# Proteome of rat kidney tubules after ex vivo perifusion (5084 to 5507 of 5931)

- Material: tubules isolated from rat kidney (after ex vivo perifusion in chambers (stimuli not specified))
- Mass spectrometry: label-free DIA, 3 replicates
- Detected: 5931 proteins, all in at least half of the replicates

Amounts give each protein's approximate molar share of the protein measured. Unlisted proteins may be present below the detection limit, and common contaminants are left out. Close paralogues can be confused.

5084. C2cd5; 0.63 ppm
5085. Abhd10; 0.63 ppm
5086. Kctd12b; 0.63 ppm
5087. Tulp3; 0.63 ppm
5088. Plpp6; 0.63 ppm
5089. ENSRNOG00000062438; 0.63 ppm
5090. Unc5cl; 0.63 ppm
5091. Myo9b; 0.63 ppm
5092. Rem2; 0.62 ppm
5093. Myl6bl1; 0.62 ppm
5094. Rab27b; 0.62 ppm
5095. Samd9l; 0.62 ppm
5096. Kifc3; 0.62 ppm
5097. Tsc22d2; 0.62 ppm
5098. Tle3; 0.61 ppm
5099. Mettl13; 0.61 ppm
5100. Dcaf5; 0.61 ppm
5101. Mief1; 0.61 ppm
5102. Plod2; 0.61 ppm
5103. Ampd3; 0.61 ppm
5104. Mgrn1; 0.61 ppm
5105. ENSRNOG00000066862; 0.61 ppm
5106. Flt1; 0.61 ppm
5107. Btbd2; 0.61 ppm
5108. Trio; 0.6 ppm
5109. Jcad; 0.6 ppm
5110. Ltbp1; 0.6 ppm
5111. Rab4b; 0.6 ppm
5112. Fhip2a; 0.6 ppm
5113. Map3k15; 0.6 ppm
5114. Edem3; 0.6 ppm
5115. Map4k3; 0.6 ppm
5116. Ust; 0.6 ppm
5117. Nbea; 0.6 ppm
5118. Zcchc8; 0.6 ppm
5119. Pacs2; 0.6 ppm
5120. Hspbap1; 0.6 ppm
5121. Tbc1d2b; 0.59 ppm
5122. Ap3m2; 0.59 ppm
5123. Pten; 0.59 ppm
5124. Fbxo3; 0.59 ppm
5125. Tbc1d23; 0.59 ppm
5126. Tamalin; 0.59 ppm
5127. Clcn4; 0.59 ppm
5128. S100a9; 0.59 ppm
5129. C1qtnf5; 0.58 ppm
5130. Uap1; 0.58 ppm
5131. Sox17; 0.58 ppm
5132. Nacc2; 0.58 ppm
5133. Cpne8; 0.58 ppm
5134. Tspan5; 0.58 ppm
5135. Fam174a; 0.58 ppm
5136. Pcsk5; 0.58 ppm
5137. Ptpn14; 0.57 ppm
5138. Ror2; 0.57 ppm
5139. Foxk1; 0.57 ppm
5140. Lrwd1; 0.57 ppm
5141. Eloa; 0.57 ppm
5142. Tsc2; 0.57 ppm
5143. Htt; 0.57 ppm
5144. Pomgnt1; 0.57 ppm
5145. Agfg2; 0.57 ppm
5146. Ppp1r10; 0.57 ppm
5147. Smurf2; 0.57 ppm
5148. Evi5l; 0.57 ppm
5149. Rsf1; 0.56 ppm
5150. Otud7b; 0.56 ppm
5151. Tnfaip1; 0.56 ppm
5152. Znfx1; 0.56 ppm
5153. Fryl; 0.56 ppm
5154. Atg2b; 0.56 ppm
5155. Sh3bp4; 0.56 ppm
5156. Vav2; 0.56 ppm
5157. Tecpr1; 0.55 ppm
5158. GLTP; 0.55 ppm
5159. Rhbdd2; 0.55 ppm
5160. Tmed8; 0.55 ppm
5161. Ifnar2; 0.55 ppm
5162. Cetn3; 0.55 ppm
5163. Atp9b; 0.54 ppm
5164. Ntn1; 0.54 ppm
5165. Qpctl; 0.54 ppm
5166. Rbm6; 0.54 ppm
5167. Kcnt1; 0.54 ppm
5168. Tmigd1; 0.54 ppm
5169. Optn; 0.54 ppm
5170. Eml3; 0.54 ppm
5171. Tcirg1; 0.54 ppm
5172. Hpgd; 0.53 ppm
5173. Nova2; 0.53 ppm
5174. Zyg11b; 0.53 ppm
5175. Comp; 0.53 ppm
5176. Taf9b; 0.53 ppm
5177. Als2; 0.53 ppm
5178. Gpr89b; 0.53 ppm
5179. Exosc3; 0.53 ppm
5180. Pam; 0.53 ppm
5181. Tspan33; 0.53 ppm
5182. Nhsl2; 0.53 ppm
5183. Tpd52l1; 0.53 ppm
5184. Cdk4; 0.53 ppm
5185. Unk; 0.52 ppm
5186. Retreg2; 0.52 ppm
5187. Adgrl2; 0.52 ppm
5188. Patl1; 0.52 ppm
5189. Srpk1; 0.52 ppm
5190. Lrrc9; 0.52 ppm
5191. St7; 0.52 ppm
5192. Tdrd7; 0.51 ppm
5193. B9d2; 0.51 ppm
5194. Tsc1; 0.51 ppm
5195. Mast4; 0.51 ppm
5196. Atg2a; 0.51 ppm
5197. Lmbrd2; 0.51 ppm
5198. Sbf2; 0.51 ppm
5199. Ubap1; 0.51 ppm
5200. Slc7a5; 0.51 ppm
5201. Npc1; 0.51 ppm
5202. Rasa1; 0.51 ppm
5203. Rprd2; 0.51 ppm
5204. Sowahc; 0.51 ppm
5205. Ctif; 0.51 ppm
5206. Pald1; 0.5 ppm
5207. Rbm42; 0.5 ppm
5208. Anapc1; 0.5 ppm
5209. Bod1l1; 0.5 ppm
5210. Prkar2b; 0.5 ppm
5211. Bcar3; 0.5 ppm
5212. Dyrk1a; 0.5 ppm
5213. Sbno1; 0.5 ppm
5214. Arhgap32; 0.5 ppm
5215. Rpap3; 0.5 ppm
5216. Xrcc1; 0.5 ppm
5217. Nhs; 0.5 ppm
5218. Pik3cb; 0.49 ppm
5219. Ifi35; 0.49 ppm
5220. Dtymk; 0.49 ppm
5221. Rptor; 0.49 ppm
5222. Rasgrp2; 0.49 ppm
5223. Bnip2; 0.49 ppm
5224. Adcy5; 0.49 ppm
5225. Fez2; 0.49 ppm
5226. Erf; 0.49 ppm
5227. Col6a6; 0.49 ppm
5228. Dennd1a; 0.49 ppm
5229. Nod1; 0.49 ppm
5230. Gnpda2; 0.49 ppm
5231. Apon; 0.49 ppm
5232. Ubiad1; 0.49 ppm
5233. Pum1; 0.49 ppm
5234. Slit2; 0.49 ppm
5235. Nifk; 0.49 ppm
5236. Rbms1; 0.49 ppm
5237. Cdh11; 0.48 ppm
5238. Sowahb; 0.48 ppm
5239. Arhgap28; 0.48 ppm
5240. Ankrd17; 0.48 ppm
5241. Ppil4; 0.48 ppm
5242. Dhx38; 0.48 ppm
5243. Tbc1d8b; 0.48 ppm
5244. Myo5c; 0.48 ppm
5245. Srpk2; 0.48 ppm
5246. Kdr; 0.48 ppm
5247. Ifih1; 0.48 ppm
5248. Zfp512b; 0.48 ppm
5249. Dhx35; 0.48 ppm
5250. Ehmt1; 0.47 ppm
5251. Ppp1r1b; 0.47 ppm
5252. Tmem231; 0.47 ppm
5253. Tgfbr1; 0.47 ppm
5254. Setx; 0.47 ppm
5255. Rbm33; 0.46 ppm
5256. Arhgap29; 0.46 ppm
5257. Trim32; 0.46 ppm
5258. Exosc2; 0.46 ppm
5259. P16391 RT1 class I histocompatibility antigen, AA alpha chain; 0.46 ppm
5260. Oxr1; 0.46 ppm
5261. Kif1b; 0.46 ppm
5262. Cacna2d1; 0.46 ppm
5263. Zpr1; 0.46 ppm
5264. Ptar1; 0.46 ppm
5265. Exosc10; 0.46 ppm
5266. Acvr1; 0.45 ppm
5267. Trmt1; 0.45 ppm
5268. Gimap8; 0.45 ppm
5269. Pdcd11; 0.45 ppm
5270. Upf2; 0.45 ppm
5271. Wac; 0.45 ppm
5272. Akap13; 0.45 ppm
5273. Osbpl5; 0.45 ppm
5274. Usp33; 0.45 ppm
5275. Thoc3; 0.44 ppm
5276. Klhl25; 0.44 ppm
5277. Fas; 0.44 ppm
5278. Tdrd3; 0.44 ppm
5279. Gjb1; 0.44 ppm
5280. Tspan31; 0.44 ppm
5281. Utp15; 0.44 ppm
5282. Dhx36; 0.44 ppm
5283. Taok2; 0.44 ppm
5284. Galnt10; 0.44 ppm
5285. Tra2a; 0.44 ppm
5286. Rnf213; 0.44 ppm
5287. Bud13; 0.44 ppm
5288. Hyal2; 0.44 ppm
5289. Prpf18; 0.44 ppm
5290. Zswim8; 0.44 ppm
5291. Ank1; 0.44 ppm
5292. Zfp592; 0.43 ppm
5293. Gatc; 0.43 ppm
5294. Nelfcd; 0.43 ppm
5295. Arap1; 0.43 ppm
5296. Psme4; 0.43 ppm
5297. Psen2; 0.43 ppm
5298. Zfx; 0.43 ppm
5299. Setd7; 0.43 ppm
5300. Amotl1; 0.43 ppm
5301. Msh2; 0.43 ppm
5302. Ccnk; 0.43 ppm
5303. Brd9; 0.42 ppm
5304. Hmg20a; 0.42 ppm
5305. Trim47; 0.42 ppm
5306. Pomgnt2; 0.42 ppm
5307. Zer1; 0.42 ppm
5308. Virma; 0.42 ppm
5309. Exosc5; 0.42 ppm
5310. Map3k4; 0.42 ppm
5311. Cwh43; 0.41 ppm
5312. Rfc5; 0.41 ppm
5313. Ptpre; 0.41 ppm
5314. Smg8; 0.41 ppm
5315. Bltp1; 0.41 ppm
5316. Ranbp6; 0.41 ppm
5317. Bcl2l11; 0.41 ppm
5318. Nat10; 0.41 ppm
5319. Ptpn2; 0.41 ppm
5320. Slc36a1; 0.41 ppm
5321. Crybg1; 0.41 ppm
5322. Ano9; 0.41 ppm
5323. Prkdc; 0.4 ppm
5324. Ltn1; 0.4 ppm
5325. Wdr3; 0.4 ppm
5326. Aaas; 0.4 ppm
5327. Lpin2; 0.4 ppm
5328. Mical3; 0.4 ppm
5329. Prkg1; 0.4 ppm
5330. Syne1; 0.4 ppm
5331. Itm2c; 0.4 ppm
5332. Il1rap; 0.4 ppm
5333. Ralgapa1; 0.4 ppm
5334. Slc22a13; 0.4 ppm
5335. Stau2; 0.4 ppm
5336. Wdr47; 0.4 ppm
5337. Reck; 0.4 ppm
5338. Mta1; 0.4 ppm
5339. Cnot10; 0.4 ppm
5340. Dhx32; 0.4 ppm
5341. Strip1; 0.39 ppm
5342. Rnf214; 0.39 ppm
5343. Cyb5r4; 0.39 ppm
5344. Smpd1; 0.39 ppm
5345. Osbpl11; 0.39 ppm
5346. Nxn; 0.39 ppm
5347. Mettl3; 0.39 ppm
5348. Stk11ip; 0.39 ppm
5349. Shc1; 0.39 ppm
5350. Palmd; 0.39 ppm
5351. Arhgef10; 0.39 ppm
5352. Lrrc41; 0.39 ppm
5353. Snrk; 0.38 ppm
5354. Nectin1; 0.38 ppm
5355. Ccser2; 0.38 ppm
5356. Plcd3; 0.38 ppm
5357. Eppk1; 0.38 ppm
5358. Crtc2; 0.38 ppm
5359. Psmg3; 0.38 ppm
5360. Dido1; 0.38 ppm
5361. Tanc2; 0.38 ppm
5362. Fam83h; 0.38 ppm
5363. Septin10; 0.38 ppm
5364. Btaf1; 0.38 ppm
5365. Rrs1; 0.38 ppm
5366. Scaf8; 0.38 ppm
5367. Ccdc28a; 0.37 ppm
5368. Cybb; 0.37 ppm
5369. Abl2; 0.37 ppm
5370. Fam89b; 0.37 ppm
5371. Tent4b; 0.37 ppm
5372. Prpf39; 0.37 ppm
5373. Slc20a2; 0.37 ppm
5374. Arhgef5; 0.37 ppm
5375. Zfp598; 0.37 ppm
5376. Wrn; 0.37 ppm
5377. Smug1; 0.37 ppm
5378. Focad; 0.37 ppm
5379. Ing5; 0.37 ppm
5380. Vps13d; 0.36 ppm
5381. Abcc6; 0.36 ppm
5382. Tut7; 0.36 ppm
5383. Ext2; 0.36 ppm
5384. Utp25; 0.36 ppm
5385. Kdf1; 0.36 ppm
5386. Riox2; 0.36 ppm
5387. Cemip2; 0.36 ppm
5388. Ahr; 0.35 ppm
5389. Med24; 0.35 ppm
5390. Dnaaf5; 0.35 ppm
5391. P2rx7; 0.35 ppm
5392. Smad5; 0.35 ppm
5393. Lifr; 0.35 ppm
5394. G6pc3; 0.35 ppm
5395. Hmox1; 0.35 ppm
5396. Amotl2; 0.35 ppm
5397. Fcsk; 0.35 ppm
5398. Tspan14; 0.35 ppm
5399. Taok1; 0.35 ppm
5400. Trim5; 0.35 ppm
5401. Arid2; 0.35 ppm
5402. Herc2; 0.34 ppm
5403. Ankrd50; 0.34 ppm
5404. Klhdc10; 0.34 ppm
5405. Rab11fip2; 0.34 ppm
5406. Rbbp6; 0.34 ppm
5407. Utp6; 0.34 ppm
5408. Exosc7; 0.34 ppm
5409. Slc11a2; 0.34 ppm
5410. Prkce; 0.34 ppm
5411. Ubr5; 0.34 ppm
5412. Afg2a; 0.34 ppm
5413. Ero1b; 0.34 ppm
5414. Bltp2; 0.34 ppm
5415. Itgb3; 0.34 ppm
5416. Rbms2; 0.34 ppm
5417. Exosc1; 0.34 ppm
5418. Nmi; 0.34 ppm
5419. Bbs2; 0.33 ppm
5420. Pop1; 0.33 ppm
5421. Asap1; 0.33 ppm
5422. Lrrc8e; 0.33 ppm
5423. Ctnnal1; 0.33 ppm
5424. Apob; 0.33 ppm
5425. Phf8; 0.33 ppm
5426. Pcnt; 0.33 ppm
5427. Trappc10; 0.33 ppm
5428. Ipo11; 0.33 ppm
5429. Aebp1; 0.32 ppm
5430. Scrn1; 0.32 ppm
5431. C13h1orf21; 0.32 ppm
5432. Nop9; 0.32 ppm
5433. Zc3hc1; 0.32 ppm
5434. Ajuba; 0.32 ppm
5435. Sap130; 0.32 ppm
5436. Celf2; 0.32 ppm
5437. Casp7; 0.32 ppm
5438. Ferry3; 0.32 ppm
5439. Sgms2; 0.32 ppm
5440. Ythdf1; 0.31 ppm
5441. Snx33; 0.31 ppm
5442. Sdhaf2; 0.31 ppm
5443. Agap1; 0.31 ppm
5444. Afm; 0.31 ppm
5445. Trps1; 0.31 ppm
5446. Epha2; 0.31 ppm
5447. Mier1; 0.31 ppm
5448. Peak1; 0.31 ppm
5449. Ppwd1; 0.31 ppm
5450. Vrk3; 0.31 ppm
5451. Ank2; 0.31 ppm
5452. Cracdl; 0.31 ppm
5453. Rcor3; 0.31 ppm
5454. Dock11; 0.31 ppm
5455. Pygm; 0.31 ppm
5456. Hltf; 0.31 ppm
5457. Rnf123; 0.31 ppm
5458. B3gnt2; 0.3 ppm
5459. Pold2; 0.3 ppm
5460. Dlc1; 0.3 ppm
5461. Rapgef1; 0.3 ppm
5462. Snx14; 0.3 ppm
5463. Mlx; 0.3 ppm
5464. Plxnb1; 0.3 ppm
5465. Nkap; 0.3 ppm
5466. Exoc3l4; 0.3 ppm
5467. Acsl5; 0.3 ppm
5468. Mapk13; 0.3 ppm
5469. Wdfy2; 0.3 ppm
5470. Pold1; 0.3 ppm
5471. Fbxo11; 0.3 ppm
5472. Arap3; 0.3 ppm
5473. Cdk12; 0.3 ppm
5474. Cep68; 0.3 ppm
5475. Homer1; 0.3 ppm
5476. Eif2d; 0.29 ppm
5477. Fam118b; 0.29 ppm
5478. Llgl1; 0.29 ppm
5479. Cmtr1; 0.29 ppm
5480. Mtmr3; 0.29 ppm
5481. Lrrc8b; 0.29 ppm
5482. Frmd4a; 0.29 ppm
5483. Chd8; 0.29 ppm
5484. Rapgef2; 0.29 ppm
5485. Fam76b; 0.29 ppm
5486. Idua; 0.29 ppm
5487. Robo2; 0.29 ppm
5488. Ccdc9b; 0.29 ppm
5489. Ift81; 0.29 ppm
5490. Trim33; 0.28 ppm
5491. Rpap1; 0.28 ppm
5492. St3gal1; 0.28 ppm
5493. Dhx8; 0.28 ppm
5494. Pde3a; 0.28 ppm
5495. Myoc; 0.28 ppm
5496. Lpin3; 0.28 ppm
5497. Tmem236; 0.28 ppm
5498. Pcolce; 0.28 ppm
5499. Tubgcp2; 0.28 ppm
5500. Atm; 0.28 ppm
5501. Spata13; 0.28 ppm
5502. Cyria; 0.28 ppm
5503. Hps1; 0.27 ppm
5504. Dcaf1; 0.27 ppm
5505. Fbln5; 0.27 ppm
5506. Ift172; 0.27 ppm
5507. Uba7; 0.27 ppm